**EBI3, Interleukin-27 subunit beta, Homo sapiens**

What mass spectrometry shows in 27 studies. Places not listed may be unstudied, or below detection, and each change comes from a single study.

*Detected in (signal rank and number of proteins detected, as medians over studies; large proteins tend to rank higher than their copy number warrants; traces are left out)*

* HMy2.C1R cells | #760 of 7700 (1 study)
* amniotic fluid | #370 of 1800 (1 study)
* chorionic villi | #760 of 1100 (2 studies, 490 to 1000)
* mature monocyte-derived dendritic cells | #1600 of 3800 (1 study)
* monocyte-derived mature dendritic cells | #1900 of 3900 (1 study)
* monocyte-derived macrophages | #2300 of 5800 (3 studies, 2000 to 3300)
* mature monocyte-derived dendritic cells (Homo sapiens with human herpesvirus 1) | #1900 of 3800 (1 study)
* monocyte-derived mature dendritic cells (Homo sapiens with Human alphaherpesvirus 1) | #2000 of 3900 (1 study)
* placenta barrier model | #2700 of 7000 (1 study)
* mature monocyte-derived dendritic cells (Homo sapiens with human herpesvirus 2) | #2000 of 3800 (1 study)
* monocyte-derived mature dendritic cells (Homo sapiens with Human alphaherpesvirus 2) | #2200 of 3900 (1 study)
* anterior lens capsule | #2800 of 5500 (1 study)
* placental villi (Homo sapiens with Zika virus) | #2200 of 3200 (1 study)
* placental villi | #2300 of 3200 (1 study)
* SD-1 cells | #3000 of 5700 (1 study)
* iPSC-derived macrophages | #3200 of 5300 (1 study)
* lymphoma cell lines | #4400 of 9100 (1 study)
* umbilical vein endothelial cells | #3700 of 6500 (1 study)
* CD4+ T cells | #4600 of 7700 (1 study)
* U2OS cells | #5200 of 8700 (1 study)

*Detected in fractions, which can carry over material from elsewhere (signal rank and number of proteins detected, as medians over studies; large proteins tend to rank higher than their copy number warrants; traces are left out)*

* amniotic fluid, extracellular vesicles | #660 of 4100 (2 studies, 540 to 790)

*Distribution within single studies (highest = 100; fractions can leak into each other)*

* EBV B lymphoblastoid cells cell surface 100
* CCRF-SB cells 100, COG-LL-356h cells 78, BE-13 cells 15, MOLT-17 cells 14, down to MHH-CALL-4 cells 2

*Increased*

* EBV infection (2 days) vs uninfected [primary B cells isolated from human peripheral blood and cultured]: 2.3x (n=3)
* EBV infection (4 days) vs uninfected [primary B cells isolated from human peripheral blood and cultured]: 3.5x (n=3)
* EBV infection (7 days) vs uninfected [primary B cells isolated from human peripheral blood and cultured]: 7.2x (n=3)
* EBV infection (14 days) vs uninfected [primary B cells isolated from human peripheral blood and cultured]: 8.8x (n=3)
* EBV infection (28 days) vs uninfected [primary B cells isolated from human peripheral blood and cultured]: 9.1x (n=3)
* TNFα and IL-1β stimulation (7 days) vs unstimulated [small extracellular vesicles from the supernatant of human iPSC-derived astrocytes]: quantified only in TNFα+IL-1β D7 (n=5)
* IFNγ plus LPS (48 h) vs untreated [macrophages differentiated from human induced pluripotent stem cells]: quantified only in M1 IFNγ+LPS (n=3)
* IFNγ plus LPS vs IL-4 (48 h) [macrophages differentiated from human induced pluripotent stem cells]: quantified only in M1 IFNγ+LPS (n=3)
* 1000 nM PTN vs untreated [human iPSC-derived microglia-like cells]: 1.6x (n=4)
* LPS + IFNγ (48 h) vs PBS control [PMA-differentiated human THP-1 macrophages]: 15x (n=4)

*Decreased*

* metformin vs no metformin, both with IFN-gamma [human monocyte-derived macrophages]: 1.6x (n=8)

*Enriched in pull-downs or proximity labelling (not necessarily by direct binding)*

* nanoparticle set A enrichment vs no nanoparticles [human cerebrospinal fluid peptides in the flow-through of mixed-mode anion exchange glycopeptide enrichment]: 9.4x (n=2)
* nanoparticle set B enrichment vs no nanoparticles [human cerebrospinal fluid peptides in the flow-through of mixed-mode anion exchange glycopeptide enrichment]: 5.1x (n=2)

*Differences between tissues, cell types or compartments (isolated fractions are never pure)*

* RS4;11 B-ALL cells vs EBV B lymphoblastoid cells [Homo sapiens cell surface]: quantified only in EBV B cells (n=3)